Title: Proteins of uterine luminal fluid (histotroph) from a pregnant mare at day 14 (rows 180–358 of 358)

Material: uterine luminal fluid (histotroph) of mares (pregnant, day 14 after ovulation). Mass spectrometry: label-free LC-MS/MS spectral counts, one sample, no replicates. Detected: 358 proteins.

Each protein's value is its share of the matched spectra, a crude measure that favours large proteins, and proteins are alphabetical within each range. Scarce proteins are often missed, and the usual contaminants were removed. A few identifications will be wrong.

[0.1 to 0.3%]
  A0A3Q2L5E0 Keratin, type I cytoskeletal 19
  A0A5F5PJL2 Mucin 4, cell surface associated
  ACLY ATP-citrate synthase
  ACSF2 Medium-chain acyl-CoA ligase ACSF2, mitochondrial
  ADSS2 Adenylosuccinate synthetase isozyme 2
  ALDH1L1 10-formyltetrahydrofolate dehydrogenase
  CAT Catalase
  CDC42 Cell division control protein 42 homolog
  CKB Creatine kinase B-type
  CTBS Di-N-acetylchitobiase
  DBNL Drebrin-like protein
  DYNC1I2 Cytoplasmic dynein 1 intermediate chain 2
  ESD S-formylglutathione hydrolase
  FGG Fibrinogen gamma chain
  HMGB1 High mobility group protein B1
  KRT18 Keratin 18
  LDHB L-lactate dehydrogenase
  LOC111767503 Tumor protein D52
  MDH1 Malate dehydrogenase
  MSN Moesin
  NPEPPS Aminopeptidase
  OPLAH 5-oxoprolinase, ATP-hydrolysing
  PDLIM1 PDZ and LIM domain 1
  PEBP1 Phosphatidylethanolamine-binding protein 1
  PFN1 Profilin
  PGAM1 Phosphoglycerate mutase
  Q95JF0 Heat-shock protein 70
  SERPINA6 Corticosteroid-binding globulin
  SERPIND1 Serpin family D member 1
  SMS Spermine synthase
  TCP1 T-complex protein 1 subunit alpha
  TTLL12 Tubulin tyrosine ligase like 12
  VTN Vitronectin

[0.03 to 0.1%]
  A0A5F5PMY8 Lipocalin/cytosolic fatty-acid binding domain-containing protein
  A0A5F5PZ95 peptidylprolyl isomerase
  A0A9L0RKS4 AHNAK nucleoprotein 2
  A0A9L0S187 Ig-like domain-containing protein
  A0A9L0S6C6 Ig-like domain-containing protein
  A0A9L0SUA1 Glutathione hydrolase
  A0A9L0TB68 Glyceraldehyde-3-phosphate dehydrogenase
  ABHD14B Abhydrolase domain containing 14B
  ACO2 Aconitate hydratase, mitochondrial
  ACOT4 Acyl-CoA thioesterase 4
  ACTR3 Actin related protein 3
  ADRA2A Alpha-2A adrenergic receptor
  AHCYL1 Adenosylhomocysteinase like 1
  AHSA1 Activator of 90 kDa heat shock protein ATPase homolog 1
  AKR1B1 Aldo-keto reductase family 1 member B1
  ALCAM CD166 antigen
  ALDH16A1 Aldehyde dehydrogenase family 16 member A1
  ANXA2 Annexin
  APOH Beta-2-glycoprotein 1
  ATG3 Ubiquitin-like-conjugating enzyme ATG3
  ATIC Bifunctional purine biosynthesis protein ATIC
  ATP5F1B H(+)-transporting two-sector ATPase
  B4GALT1 Beta-1,4-galactosyltransferase
  BAIAP2 BAR/IMD domain-containing adapter protein 2
  BASP1 Brain abundant membrane attached signal protein 1
  C8A Complement C8 alpha chain
  C9 Complement component C9
  CA1 Carbonic anhydrase 1
  CA2 Carbonic anhydrase
  CACYBP Calcyclin-binding protein
  CAND1 Cullin associated and neddylation dissociated 1
  CAPZA1 F-actin-capping protein subunit alpha
  CASP3 Caspase-3
  CCT2 T-complex protein 1 subunit beta
  CCT5 T-complex protein 1 subunit epsilon
  CHMP4B Charged multivesicular body protein 4B
  CSRP1 Cysteine and glycine-rich protein 1
  CTH Cystathionine gamma-lyase
  CTSC Dipeptidyl peptidase 1
  CYBRD1 Plasma membrane ascorbate-dependent reductase CYBRD1
  CYFIP1 Cytoplasmic FMR1-interacting protein
  DDAH2 DDAH family member 2, ADMA-independent
  DPP3 Dipeptidyl peptidase 3
  DPP4 Dipeptidyl peptidase 4
  DPYSL3 Dihydropyrimidinase like 3
  ECM1 Extracellular matrix protein 1
  EEF1D Elongation factor 1-delta
  EPRS1 Bifunctional glutamate/proline--tRNA ligase
  Eqca-16 MHC class I antigen
  F6VIG9 Adenosylhomocysteinase
  F6XA04 14-3-3 protein epsilon
  FAHD2A Fumarylacetoacetate hydrolase domain containing 2A
  FASN Fatty acid synthase
  G6PC1 Amine oxidase
  G6PD Glucose-6-phosphate 1-dehydrogenase
  GAA Lysosomal alpha-glucosidase
  GANAB Neutral alpha-glucosidase AB
  GARS1 Glycine--tRNA ligase
  GFUS GDP-L-fucose synthase
  GMPPB Mannose-1-phosphate guanylyltransferase catalytic subunit beta
  GOT1 Aspartate aminotransferase, cytoplasmic
  GPI Glucose-6-phosphate isomerase
  GPRC5B G protein-coupled receptor class C group 5 member B
  H2AC19 Histone H2A
  HIP1R Huntingtin-interacting protein 1-related protein
  HNRNPA1 Heteroous nuclear ribonucleoprotein A1
  HNRNPA2B1 Heterogeneous nuclear ribonucleoproteins A2/B1
  HNRNPK Heterogeneous nuclear ribonucleoprotein K
  HSPA9 Stress-70 protein, mitochondrial
  IDH2 Isocitrate dehydrogenase
  IRGQ Immunity related GTPase Q
  ISOC1 Isochorismatase domain-containing protein 1
  K9KBH6 Tubulin beta chain-like protein
  KCTD12 Potassium channel tetramerization domain containing 12
  KIF5B Kinesin-like protein
  KLC4 Kinesin light chain
  KNG1 Thiol proteinase inhibitor
  LASP1 LIM and SH3 domain protein 1
  LDHA L-lactate dehydrogenase
  LOC100051301 Serpin domain-containing protein
  LOC100051754 Prothymosin alpha
  LOC100052045 Annexin
  LOC100069299 adenosylhomocysteinase
  LOC102150222 Ubiquitin conjugating enzyme E2 N
  LRG1 Leucine rich alpha-2-glycoprotein 1
  MAP4 Microtubule-associated protein
  MAPK1 Mitogen-activated protein kinase
  MAT2A S-adenosylmethionine synthase
  MDH2 Malate dehydrogenase
  MINPP1 Multiple inositol polyphosphate phosphatase 1
  MPST Sulfurtransferase
  MUC1 Mucin-1
  NAGK N-acetyl-D-glucosamine kinase
  NAXD ATP-dependent (S)-NAD(P)H-hydrate dehydratase
  NAXE NAD(P)H-hydrate epimerase
  NME2 Nucleoside diphosphate kinase
  NQO2 Ribosyldihydronicotinamide dehydrogenase [quinone]
  NSFL1C NSFL1 cofactor p47
  NUDT9 ADP-ribose pyrophosphatase, mitochondrial
  NUP188 Nucleoporin NUP188
  PARK7 protein deglycase
  PCBP1 Poly(rC) binding protein 1
  PDIA4 Protein disulfide-isomerase
  PFKL ATP-dependent 6-phosphofructokinase
  PGM3 Phosphoacetylglucosamine mutase
  PLBD2 Phospholipase B-like
  PLCD1 Phosphoinositide phospholipase C
  PLIN3 Perilipin 3
  PPID Peptidyl-prolyl cis-trans isomerase D
  PPM1B Protein phosphatase 1B
  PRDX6 Peroxiredoxin-6
  PROS1 Vitamin K-dependent protein S
  PRSS8 Serine protease 8
  PSMA1 Proteasome subunit alpha type
  PSMC2 26S proteasome regulatory subunit 7
  PSMD2 26S proteasome non-ATPase regulatory subunit 2
  Q70T74 Putative equine mast cell protease-1
  RBP4 Retinol-binding protein 4
  S100A6 Protein S100-A6
  SCGB1A1 Uteroglobin
  SCIN Scinderin
  SERPINB1 Leukocyte elastase inhibitor
  SERPINB11 Serpin B7
  SERPINB7 Serpin B7
  SERPINF2 Serpin family F member 2
  SERPING1 Serpin family G member 1
  SMPD1 Sphingomyelin phosphodiesterase
  SNX2 Sorting nexin-2
  ST13 ST13 Hsp70 interacting protein
  ST3GAL1 CMP-N-acetylneuraminate-beta-galactosamide-alpha-2,3-sialyltransferase 1
  ST3GAL6 Type 2 lactosamine alpha-2,3-sialyltransferase
  STAT5A Signal transducer and activator of transcription
  TES Testin
  TGFB2 Transforming growth factor beta
  THY1 Thy-1 membrane glycoprotein
  TJP2 Tight junction protein 2
  TLN1 Talin 1
  TWF1 Twinfilin-1
  TXN Thioredoxin
  UBQLN4 Ubiquilin-4
  UGP2 UTP--glucose-1-phosphate uridylyltransferase
  USP14 Ubiquitin carboxyl-terminal hydrolase
  VARS1 Valine--tRNA ligase
  VCL Vinculin
  VILL Villin like
  YBX1 Y-box binding protein 1